# RRP5 (rRNA biogenesis protein RRP5) in Saccharomyces cerevisiae

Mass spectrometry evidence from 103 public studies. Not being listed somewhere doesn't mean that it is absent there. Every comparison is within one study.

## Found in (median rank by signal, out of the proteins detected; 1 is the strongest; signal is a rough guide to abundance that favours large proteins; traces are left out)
• cultured cells — no. 380 of 3000 (87 studies, middle half 240 to 590)
• meiotic cells — no. 620 of 2600 (1 study)
• colonies — no. 1100 of 2500 (1 study)

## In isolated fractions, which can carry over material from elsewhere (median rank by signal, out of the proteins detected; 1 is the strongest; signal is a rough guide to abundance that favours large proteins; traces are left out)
• cultured cells, chromatin — no. 6 of 4300 (2 studies, 4 to 8)
• cultured cells, crude membranes — no. 31 of 3500 (1 study)
• cultured cells, pellet fraction (high molecular weight complexes) — no. 38 of 830 (1 study)
• cultured cells, insoluble fraction — no. 140 of 3000 (2 studies, 100 to 170)
• cultured cells, carbonate-washed membranes — no. 160 of 2900 (1 study)
• cultured cells, 24,000 g pellet — no. 180 of 3400 (1 study)
• cultured cells, ER membranes, Rtn1 immunoisolation — no. 120 of 1600 (1 study)
• cultured cells, ribosomes — no. 150 of 1900 (1 study)
• cultured cells, 12,000 g pellet — no. 200 of 3600 (1 study)
• cultured cells, 78,000 g pellet — no. 200 of 2800 (1 study)
• cultured cells, size-exclusion fraction 5 (high molecular weight) — no. 100 of 610 (1 study)
• cultured cells, vacuoles — no. 140 of 1200 (3 studies, 140 to 540)
• cultured cells, size-exclusion fraction 6 (high molecular weight) — no. 110 of 580 (1 study)
• cultured cells, 6,000 g pellet — no. 290 of 4000 (1 study)
• cultured cells, ER membranes, Elo3 immunoisolation — no. 240 of 2100 (1 study)
• cultured cells, nucleus — no. 320 of 3400 (2 studies, 38 to 610)
• cultured cells, 1,000 g pellet — no. 420 of 3900 (1 study)
• cultured cells, 3,000 g pellet — no. 490 of 3900 (1 study)
• cultured cells, soluble fraction — no. 420 of 2700 (2 studies, 360 to 470)
• cultured cells, mitochondria — no. 660 of 3500 (2 studies, 140 to 1200)

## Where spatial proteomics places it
• nucleus — yeast cells

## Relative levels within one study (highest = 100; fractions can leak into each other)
• fractions of cultured cells: ER membranes, Rtn1 immunoisolation 100, crude membranes 94, whole 73, carbonate-washed membranes 40
• fractions of cultured cells: 24,000 g pellet 100, 78,000 g pellet 91, 12,000 g pellet 85, 6,000 g pellet 68, down to cytosol 13

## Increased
• sucrose gradient fractions of formaldehyde-crosslinked cytoplasmic extracts from Saccharomyces cerevisiae BY4741 cells; 0.45 mM H2O2 (15 min) vs untreated, monosome fraction: 1.9x (n=4)
• sucrose gradient fractions of formaldehyde-crosslinked cytoplasmic extracts from Saccharomyces cerevisiae BY4741 cells; 10 mM 3-AT (15 min) vs untreated, monosome fraction: 3.5x (n=4)
• Saccharomyces cerevisiae cells; 2 h recovery vs YPE growth, wild type: 1.9x (n=3)

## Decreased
• wild-type Saccharomyces cerevisiae cells grown in SCD medium; tunicamycin (4 h) vs untreated: 1.9x (n=4)
• soluble fraction of Saccharomyces cerevisiae cultures; 46 °C for 10 min vs 25 °C: 18x (n=3)
• soluble fraction of Saccharomyces cerevisiae cultures; 46 °C for 30 min vs 25 °C: 310x (n=3)
• Saccharomyces cerevisiae chemostat cultures at dilution rate 0.2 per hour; nitrogen limitation (C/N 30) vs carbon limitation: 1.4x (n=2)
• Saccharomyces cerevisiae chemostat cultures at dilution rate 0.2 per hour; nitrogen limitation (C/N 50) vs carbon limitation: 1.5x (n=2)
• BY4741 yeast cells; NatB catalytic subunit (naa20) knockout vs wild type, both in synthetic complete medium at 30 °C: 2x (n=4)
• chromatin fraction of alpha-factor G1-arrested Saccharomyces cerevisiae cells; Zeocin vs untreated, in wild-type cells: 1.9x (n=3)
• Saccharomyces cerevisiae cells; 37 °C for 60 min vs 25 °C, Hsf1-depleted Msn2/4-deleted cells: 1.7x (n=3)
• Saccharomyces cerevisiae cells; 42 °C for 60 min vs 25 °C, Hsf1-depleted Msn2/4-deleted cells: 3.3x (n=3)
• Saccharomyces cerevisiae cells; Hsf1 depletion with Msn2/Msn4 deletion vs wild type, at 42 °C for 60 min: 2.4x (n=3)
• Saccharomyces cerevisiae anchor-away strain cells; 42 °C for 30 min vs 25 °C, Hsf1-depleted Msn2/4-deleted cells: 1.8x (n=3)
• Saccharomyces cerevisiae anchor-away strain cells; Hsf1 depletion with Msn2/Msn4 deletion vs control strain, at 42 °C for 30 min: 1.5x (n=3)
• clarified lysate of Saccharomyces cerevisiae BY4742 cells from log-phase culture; desiccated and rehydrated soluble fraction vs total lysate: 1.8x (n=3)
• whole-cell homogenate of Saccharomyces cerevisiae (strain SSY122) cells grown in SCD medium; 8 mM DTT (2 h) vs untreated: 1.7x (n=3)
• whole-cell homogenate of Saccharomyces cerevisiae (strain SSY122) cells grown in SCD medium; 2 ug/ml tunicamycin (3 h) vs untreated: 1.7x (n=3)
• Saccharomyces cerevisiae cells; ethanol vs glucose as carbon source, wild type: 1.8x (n=4)

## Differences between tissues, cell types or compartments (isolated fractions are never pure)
• high-speed sedimentation fractions of cross-linked lysate of Saccharomyces cerevisiae cells expressing Myc-tagged Tpk3; pellet vs supernatant fraction, unstressed: 32x higher (n=3)
• Saccharomyces cerevisiae cells expressing Rtn1 bait grown in SCD complete medium; Rtn1-isolated ER membranes vs whole cell lysate: 1.3x lower (n=3)

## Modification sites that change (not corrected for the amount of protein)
• S1274 phosphorylation (Q05022): Saccharomyces cerevisiae cells grown in synthetic dextrose complete medium; rapamycin for 1 h vs untreated, in npr1 deletion cells: 2x lower (n=3)
• S16 phosphorylation (Q05022): Saccharomyces cerevisiae wild-type cells grown in synthetic dextrose complete medium; nitrogen starvation vs exponential growth, wild type: 2x lower (n=6)
• S187 phosphorylation (Q05022): Saccharomyces cerevisiae cells grown in SD medium; 8 days of starvation vs exponential growth, both untreated: 7.3x higher (n=3)
• S187 phosphorylation (Q05022): Saccharomyces cerevisiae BY4741 cells; starvation vs exponential growth: 2.6x lower (n=2)
• S188 phosphorylation (Q05022): Saccharomyces cerevisiae cells grown in SD medium; 8 days of starvation vs exponential growth, both untreated: quantified only in day 8 untreated (n=3)
• S188 phosphorylation (Q05022): Saccharomyces cerevisiae cells grown in SD medium; heat shock vs exponential growth, both untreated: quantified only in heat shock untreated (n=3)
• S188 phosphorylation (Q05022): Saccharomyces cerevisiae BY4741 cells; starvation vs exponential growth: 2.9x lower (n=2)
• S20 phosphorylation (Q05022): Saccharomyces cerevisiae cells grown in SD medium; 8 days of starvation vs exponential growth, both untreated: 6.6x higher (n=3)
• S20 phosphorylation (Q05022): Saccharomyces cerevisiae wild-type cells grown in synthetic dextrose complete medium; nitrogen starvation vs exponential growth, wild type: 2.1x lower (n=6)
• S20 phosphorylation (Q05022): Saccharomyces cerevisiae BY4741 cells; starvation vs exponential growth: 7.6x higher (n=2)
• S28 phosphorylation (Q05022): Saccharomyces cerevisiae wild-type cells grown in synthetic dextrose complete medium; nitrogen starvation vs exponential growth, wild type: 1.6x lower (n=6)
• S37 phosphorylation (Q05022): Saccharomyces cerevisiae cells grown in synthetic dextrose complete medium; rapamycin for 1 h vs untreated, in npr1 deletion cells: 1.5x lower (n=3)
• S37 phosphorylation (Q05022): Saccharomyces cerevisiae cells grown in SD medium; heat shock vs exponential growth, both untreated: 2.7x higher (n=3)
• S60 phosphorylation (Q05022): Saccharomyces cerevisiae cells grown in SD medium; heat shock vs exponential growth, both untreated: quantified only in heat shock untreated (n=3)
• T47 phosphorylation (Q05022): Saccharomyces cerevisiae cells grown in SD medium; 8 days of starvation vs exponential growth, both untreated: quantified only in day 8 untreated (n=3)